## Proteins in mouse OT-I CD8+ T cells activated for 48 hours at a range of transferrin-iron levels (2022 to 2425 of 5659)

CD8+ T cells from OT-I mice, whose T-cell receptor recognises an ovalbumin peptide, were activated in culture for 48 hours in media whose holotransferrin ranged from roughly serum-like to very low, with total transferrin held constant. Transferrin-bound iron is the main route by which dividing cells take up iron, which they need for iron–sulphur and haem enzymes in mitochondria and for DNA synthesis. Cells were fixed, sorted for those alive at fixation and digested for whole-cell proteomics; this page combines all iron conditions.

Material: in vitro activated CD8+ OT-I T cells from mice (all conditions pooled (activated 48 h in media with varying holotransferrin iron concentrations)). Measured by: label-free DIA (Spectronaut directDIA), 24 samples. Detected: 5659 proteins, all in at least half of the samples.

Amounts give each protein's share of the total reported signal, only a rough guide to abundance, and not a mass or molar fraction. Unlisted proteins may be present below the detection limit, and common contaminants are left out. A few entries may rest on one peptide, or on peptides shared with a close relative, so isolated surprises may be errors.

  Pgls [33 ppm, seen in 23 of 24]
  Psmb10 [33 ppm, seen in 23 of 24]
  Ints10 [33 ppm, seen in 21 of 24]
  Nemf [33 ppm, seen in 23 of 24]
  Ivd [33 ppm]
  Thoc5 [33 ppm, seen in 22 of 24]
  Champ1 [33 ppm]
  Rprd1b [33 ppm]
  Hpf1 [33 ppm]
  Mri1 [33 ppm]
  Tmem214 [33 ppm, seen in 23 of 24]
  Dut [33 ppm, seen in 23 of 24]
  Cast [33 ppm]
  H1-0 [33 ppm]
  Eif2b1 [33 ppm]
  Eny2 [33 ppm, seen in 23 of 24]
  Ndufs5 [33 ppm]
  Ndufs4 [33 ppm]
  Tubb6 [33 ppm, seen in 23 of 24]
  Racgap1 [33 ppm, seen in 23 of 24]
  Gsn [33 ppm]
  Polr2h [33 ppm]
  Sugp1 [33 ppm]
  Lsm3 [33 ppm, seen in 23 of 24]
  Nedd8 [33 ppm, seen in 23 of 24]
  Ccdc22 [33 ppm]
  Ebp [33 ppm]
  Pom121 [33 ppm]
  Rrp8 [33 ppm]
  Orc3 [33 ppm, seen in 22 of 24]
  Ppp1cb [33 ppm]
  Ppp4r2 [32 ppm]
  Actn2 [32 ppm, seen in 23 of 24]
  Cnot10 [32 ppm, seen in 23 of 24]
  Ints9 [32 ppm, seen in 23 of 24]
  Cdk7 [32 ppm]
  Ppa2 [32 ppm]
  Anapc4 [32 ppm]
  Surf2 [32 ppm, seen in 23 of 24]
  Gmppb [32 ppm, seen in 23 of 24]
  Ranbp3 [32 ppm]
  Lgals9 [32 ppm]
  Blm [32 ppm, seen in 23 of 24]
  Cyp20a1 [32 ppm, seen in 23 of 24]
  Gbp6 [32 ppm]
  Nelfb [32 ppm]
  Ints6 [32 ppm]
  Fancd2 [32 ppm]
  Eloc [32 ppm]
  Kin [32 ppm]
  Metap1 [32 ppm, seen in 23 of 24]
  Atp2b1 [32 ppm]
  Gstp1 [32 ppm]
  Eif2ak2 [32 ppm, seen in 23 of 24]
  Cab39 [32 ppm]
  Spout1 [32 ppm]
  Cltb [32 ppm]
  Gtf3c5 [32 ppm, seen in 23 of 24]
  Hmgb3 [32 ppm]
  Hdac3 [32 ppm, seen in 22 of 24]
  Vps25 [32 ppm]
  Akap13 [32 ppm]
  Nans [32 ppm]
  Exoc4 [32 ppm]
  Ctdp1 [31 ppm]
  Smarcad1 [31 ppm]
  Oxsr1 [31 ppm, seen in 23 of 24]
  Tubg1 [31 ppm, seen in 23 of 24]
  Akt1 [31 ppm, seen in 22 of 24]
  Srp14 [31 ppm, seen in 23 of 24]
  Ppp4r3a [31 ppm]
  Supv3l1 [31 ppm]
  Scrib [31 ppm, seen in 23 of 24]
  G6pdx [31 ppm, seen in 23 of 24]
  Ncbp3 [31 ppm, seen in 23 of 24]
  Vps26a [31 ppm]
  Adrm1 [31 ppm]
  Sgpl1 [31 ppm]
  Hprt1 [31 ppm, seen in 23 of 24]
  Ndufb4 [31 ppm, seen in 23 of 24]
  Apbb1ip [31 ppm]
  Ash2l [31 ppm]
  Map4k1 [31 ppm]
  Ppp1r8 [31 ppm, seen in 23 of 24]
  Rbbp5 [31 ppm, seen in 23 of 24]
  Npepl1 [31 ppm, seen in 23 of 24]
  Sipa1 [31 ppm, seen in 23 of 24]
  Spty2d1 [31 ppm, seen in 23 of 24]
  Kpna6 [31 ppm, seen in 22 of 24]
  Ifit1 [31 ppm]
  Clic4 [31 ppm, seen in 22 of 24]
  Xpo4 [31 ppm, seen in 21 of 24]
  Mrpl41 [31 ppm, seen in 23 of 24]
  Sh3glb1 [31 ppm]
  Gtse1 [31 ppm, seen in 23 of 24]
  Snx3 [30 ppm]
  Polr3a [30 ppm]
  Mrpl38 [30 ppm, seen in 23 of 24]
  Pigs [30 ppm]
  Cd2 [30 ppm, seen in 23 of 24]
  Ndufb10 [30 ppm, seen in 22 of 24]
  Haus6 [30 ppm]
  Cip2a [30 ppm, seen in 23 of 24]
  Nudt16l1 [30 ppm]
  Taf9 [30 ppm, seen in 23 of 24]
  Ppic [30 ppm, seen in 23 of 24]
  Ppp1r7 [30 ppm]
  Rngtt [30 ppm]
  Afg3l1 [30 ppm]
  Mrpl18 [30 ppm]
  Clk3 [30 ppm, seen in 23 of 24]
  Ndc1 [30 ppm, seen in 23 of 24]
  Hexim1 [30 ppm, seen in 23 of 24]
  Tm9sf4 [30 ppm]
  Pcnt [30 ppm, seen in 23 of 24]
  Ak3 [30 ppm]
  Ablim1 [30 ppm]
  Gng2 [30 ppm, seen in 23 of 24]
  Atp5mk [30 ppm, seen in 23 of 24]
  Etv6 [30 ppm]
  Lrch1 [30 ppm, seen in 23 of 24]
  Mrpl43 [30 ppm, seen in 23 of 24]
  Eloa [30 ppm, seen in 23 of 24]
  Mmab [30 ppm]
  Pik3cd [30 ppm, seen in 23 of 24]
  Lrrc8c [30 ppm]
  Coro7 [30 ppm]
  Cisd1 [30 ppm]
  Phox2b [30 ppm, seen in 23 of 24]
  Rprd2 [30 ppm]
  Tapbpl [30 ppm]
  Rock2 [30 ppm]
  Cpsf4 [30 ppm, seen in 22 of 24]
  Kgd4 [30 ppm, seen in 23 of 24]
  Runx3 [30 ppm]
  Tbl1xr1 [30 ppm]
  Rab11b [30 ppm]
  Btf3l4 [30 ppm]
  Fads2 [29 ppm, seen in 21 of 24]
  Arln [29 ppm, seen in 23 of 24]
  Cept1 [29 ppm, seen in 22 of 24]
  Trmt112 [29 ppm, seen in 23 of 24]
  Upf2 [29 ppm]
  Jak1 [29 ppm]
  Chaf1a [29 ppm, seen in 22 of 24]
  Pdlim5 [29 ppm]
  Toe1 [29 ppm, seen in 23 of 24]
  Malt1 [29 ppm]
  Ccdc9 [29 ppm]
  Ociad1 [29 ppm]
  Mrpl10 [29 ppm, seen in 22 of 24]
  Ccnb1 [29 ppm, seen in 23 of 24]
  Ipo9 [29 ppm]
  Mrpl3 [29 ppm, seen in 23 of 24]
  Wdr26 [29 ppm]
  Cops7a [29 ppm]
  Arrb2 [29 ppm]
  Nab2 [29 ppm]
  Riox1 [29 ppm]
  Snx27 [29 ppm]
  Nom1 [29 ppm]
  Foxp1 [29 ppm]
  Ampd2 [29 ppm, seen in 22 of 24]
  Igbp1 [29 ppm, seen in 23 of 24]
  Stx12 [29 ppm, seen in 23 of 24]
  Bub1b [29 ppm]
  Ezh2 [29 ppm]
  Atp6v0d1 [29 ppm]
  Riok1 [29 ppm]
  Cwf19l1 [29 ppm, seen in 22 of 24]
  Crip1 [29 ppm, seen in 23 of 24]
  Acat2 [29 ppm]
  Arhgef7 [29 ppm, seen in 22 of 24]
  Eefsec [28 ppm, seen in 23 of 24]
  Mrpl24 [28 ppm, seen in 23 of 24]
  Map4k4 [28 ppm, seen in 23 of 24]
  Pstpip1 [28 ppm]
  Atp5if1 [28 ppm]
  Cybc1 [28 ppm]
  Aacs [28 ppm, seen in 22 of 24]
  Card19 [28 ppm, seen in 23 of 24]
  Eif4g3 [28 ppm]
  Ndufa7 [28 ppm, seen in 23 of 24]
  Lsm14a [28 ppm, seen in 23 of 24]
  Otud5 [28 ppm, seen in 23 of 24]
  Junb [28 ppm]
  Ints14 [28 ppm, seen in 23 of 24]
  Cd48 [28 ppm]
  Ppil3 [28 ppm]
  Nfatc1 [28 ppm]
  Dynll2 [28 ppm, seen in 23 of 24]
  Inpp4b [28 ppm, seen in 23 of 24]
  Thyn1 [28 ppm, seen in 23 of 24]
  Arih1 [28 ppm]
  Znhit6 [28 ppm, seen in 23 of 24]
  Tox4 [28 ppm, seen in 23 of 24]
  Mesd [28 ppm, seen in 23 of 24]
  Colgalt1 [28 ppm, seen in 23 of 24]
  Mrpl49 [28 ppm, seen in 23 of 24]
  Ccdc50 [28 ppm]
  Preb [28 ppm]
  Bud31 [28 ppm]
  Txndc17 [28 ppm, seen in 23 of 24]
  Camk2d [28 ppm]
  Fnbp4 [28 ppm]
  Acap1 [28 ppm]
  Pclaf [28 ppm, seen in 23 of 24]
  Cpne3 [28 ppm, seen in 23 of 24]
  Ubl4a [28 ppm, seen in 23 of 24]
  Picalm [28 ppm]
  Polr2k [28 ppm]
  Wdr55 [27 ppm, seen in 22 of 24]
  Tp53bp1 [27 ppm, seen in 23 of 24]
  Mrpl23 [27 ppm]
  Pcid2 [27 ppm, seen in 22 of 24]
  Lsm4 [27 ppm, seen in 23 of 24]
  Zc3h13 [27 ppm, seen in 23 of 24]
  Slc4a1ap [27 ppm]
  Cdc16 [27 ppm, seen in 23 of 24]
  Ube2k [27 ppm]
  Mydgf [27 ppm, seen in 23 of 24]
  Nbeal2 [27 ppm, seen in 23 of 24]
  Ctsz [27 ppm, seen in 23 of 24]
  Ddx50 [27 ppm, seen in 23 of 24]
  Tmem258 [27 ppm]
  Dhx58 [27 ppm, seen in 22 of 24]
  Nbn [27 ppm]
  Ptgr3 [27 ppm, seen in 23 of 24]
  Naa50 [27 ppm, seen in 23 of 24]
  Mtarc2 [27 ppm, seen in 23 of 24]
  Srpk2 [27 ppm]
  Tsfm [27 ppm, seen in 23 of 24]
  Shcbp1 [27 ppm]
  Kbtbd11 [27 ppm]
  Cd74 [27 ppm, seen in 23 of 24]
  Map1s [27 ppm, seen in 23 of 24]
  Gpatch4 [27 ppm]
  Ube2c [27 ppm, seen in 23 of 24]
  Hacd3 [27 ppm, seen in 23 of 24]
  Rtn3 [27 ppm, seen in 23 of 24]
  Tmem209 [27 ppm, seen in 23 of 24]
  Rap2b [27 ppm]
  Mrps7 [27 ppm, seen in 22 of 24]
  Get4 [26 ppm, seen in 23 of 24]
  Dhcr24 [26 ppm, seen in 22 of 24]
  Crem [26 ppm, seen in 23 of 24]
  Stub1 [26 ppm, seen in 23 of 24]
  Vcpip1 [26 ppm, seen in 23 of 24]
  Txndc12 [26 ppm]
  Pde12 [26 ppm]
  Atp5f1e [26 ppm, seen in 23 of 24]
  Ppp2r5d [26 ppm, seen in 21 of 24]
  Cd3e [26 ppm]
  Txndc5 [26 ppm]
  Parp2 [26 ppm, seen in 23 of 24]
  Dlgap5 [26 ppm, seen in 23 of 24]
  Ppp2r5c [26 ppm, seen in 22 of 24]
  Arhgap1 [26 ppm]
  Med14 [26 ppm, seen in 23 of 24]
  Ints11 [26 ppm]
  Gpx4 [26 ppm, seen in 23 of 24]
  Exoc3 [26 ppm, seen in 22 of 24]
  Pin4 [26 ppm, seen in 23 of 24]
  Wdr70 [26 ppm]
  Aup1 [26 ppm]
  Tars2 [26 ppm]
  Polr1d [26 ppm, seen in 22 of 24]
  Rnf114 [26 ppm, seen in 23 of 24]
  Fam107b [26 ppm]
  Foxk2 [26 ppm]
  Cdipt [26 ppm]
  Timm17b [26 ppm]
  Ptges3 [26 ppm, seen in 23 of 24]
  Ikbkb [26 ppm, seen in 23 of 24]
  Lnpep [26 ppm]
  Ctc1 [26 ppm, seen in 22 of 24]
  Atp5mj [26 ppm, seen in 23 of 24]
  Myh14 [26 ppm, seen in 22 of 24]
  Nsd2 [26 ppm, seen in 21 of 24]
  Ndufa6 [26 ppm]
  Tent4b [26 ppm, seen in 23 of 24]
  Prkaa1 [26 ppm]
  Mrps28 [26 ppm, seen in 23 of 24]
  Lyn [26 ppm, seen in 23 of 24]
  Setd3 [25 ppm, seen in 22 of 24]
  Ccdc137 [25 ppm, seen in 22 of 24]
  Mob1b/Mob1a [25 ppm]
  Rab3gap2 [25 ppm, seen in 23 of 24]
  Ufd1 [25 ppm, seen in 23 of 24]
  Ndufb3 [25 ppm]
  Cpox [25 ppm, seen in 23 of 24]
  Polr2d [25 ppm, seen in 23 of 24]
  Pebp1 [25 ppm, seen in 23 of 24]
  Mvp [25 ppm, seen in 23 of 24]
  Gphn [25 ppm, seen in 23 of 24]
  Ndufs7 [25 ppm]
  Trappc8 [25 ppm, seen in 23 of 24]
  Usp9y [25 ppm, seen in 22 of 24]
  Ccnk [25 ppm, seen in 23 of 24]
  Agfg1 [25 ppm]
  Ppp6c [25 ppm]
  Max [25 ppm]
  Arl2 [25 ppm, seen in 23 of 24]
  Vta1 [25 ppm, seen in 23 of 24]
  Nelfe [25 ppm, seen in 23 of 24]
  Ppp4r3b [25 ppm, seen in 23 of 24]
  Tbce [25 ppm, seen in 23 of 24]
  Prpsap2 [25 ppm]
  Mcm3ap [25 ppm]
  Nbas [25 ppm, seen in 21 of 24]
  Smc6 [25 ppm, seen in 23 of 24]
  Csrp1 [25 ppm]
  Kat7 [25 ppm]
  Isg20l2 [25 ppm]
  Xrcc1 [25 ppm, seen in 23 of 24]
  Mad2l1 [25 ppm]
  Cenpe [25 ppm]
  Jaml [25 ppm, seen in 22 of 24]
  Csnk1d [25 ppm]
  Hexb [25 ppm]
  Ubac2 [25 ppm]
  Timm9 [25 ppm]
  Chd7 [25 ppm]
  Sap30bp [25 ppm]
  Polr2f [25 ppm, seen in 23 of 24]
  Cops8 [25 ppm]
  Polr2l [25 ppm, seen in 23 of 24]
  Hsdl2 [25 ppm, seen in 23 of 24]
  Cnot11 [25 ppm, seen in 23 of 24]
  Cdc45 [25 ppm, seen in 22 of 24]
  Napg [24 ppm, seen in 22 of 24]
  Mrpl58 [24 ppm]
  Sdf2l1 [24 ppm]
  Nr4a3 [24 ppm]
  Med23 [24 ppm, seen in 22 of 24]
  Stk26 [24 ppm]
  Pfdn4 [24 ppm]
  Wdr76 [24 ppm, seen in 23 of 24]
  Sh3bp4 [24 ppm, seen in 22 of 24]
  Pnp [24 ppm]
  Adpgk [24 ppm, seen in 22 of 24]
  Trir [24 ppm, seen in 23 of 24]
  Mrpl14 [24 ppm, seen in 23 of 24]
  Rsf1 [24 ppm]
  Mycbp2 [24 ppm]
  Srbd1 [24 ppm, seen in 21 of 24]
  Araf [24 ppm]
  Get3 [24 ppm]
  Fli1 [24 ppm]
  Mnat1 [24 ppm, seen in 23 of 24]
  Phip [24 ppm]
  Denr [24 ppm, seen in 23 of 24]
  Myo1c [24 ppm, seen in 22 of 24]
  Cdk6 [24 ppm]
  Pgp [24 ppm, seen in 23 of 24]
  Dynlrb1 [24 ppm, seen in 23 of 24]
  Nedd4 [24 ppm, seen in 22 of 24]
  Dnaaf5 [24 ppm, seen in 23 of 24]
  Usp19 [24 ppm, seen in 23 of 24]
  Ndufa2 [24 ppm]
  Ranbp9 [24 ppm]
  Emc2 [24 ppm, seen in 23 of 24]
  Rsrc2 [24 ppm]
  Pbdc1 [24 ppm, seen in 23 of 24]
  Tsg101 [24 ppm]
  Tm9sf2 [23 ppm]
  Trim56 [23 ppm, seen in 23 of 24]
  Ube4b [23 ppm, seen in 23 of 24]
  Srek1 [23 ppm]
  Mrps6 [23 ppm, seen in 23 of 24]
  Kdm2a [23 ppm, seen in 23 of 24]
  Tsn [23 ppm]
  Tbc1d1 [23 ppm]
  Bcap29 [23 ppm]
  Rab35 [23 ppm]
  Rbmx2 [23 ppm, seen in 23 of 24]
  Snx9 [23 ppm, seen in 21 of 24]
  Pdk1 [23 ppm, seen in 23 of 24]
  Cdc27 [23 ppm, seen in 22 of 24]
  Kif23 [23 ppm, seen in 21 of 24]
  Wipi2 [23 ppm, seen in 23 of 24]
  Svil [23 ppm, seen in 23 of 24]
  Prep [23 ppm]
  Mtpap [23 ppm, seen in 23 of 24]
  Gtf3c1 [23 ppm]
  Phax [23 ppm, seen in 22 of 24]
  Prmt3 [23 ppm]
  N4bp2 [23 ppm, seen in 23 of 24]
  Ssu72 [23 ppm]
  Tapt1 [23 ppm, seen in 23 of 24]
  Pacsin2 [23 ppm]
  Dctn3 [23 ppm, seen in 23 of 24]
  Cd28 [23 ppm, seen in 23 of 24]
  Sptlc1 [23 ppm]
  Nfatc2 [23 ppm]
  Hnrnph3 [23 ppm]
  Cers2 [23 ppm]
  Ubash3a [23 ppm]
  Ascc2 [23 ppm, seen in 22 of 24]
  Ufsp2 [23 ppm]
  Aarsd1 [23 ppm, seen in 23 of 24]
  Aldh3a2 [23 ppm]
  Leo1 [23 ppm, seen in 21 of 24]
  Kif20b [23 ppm, seen in 22 of 24]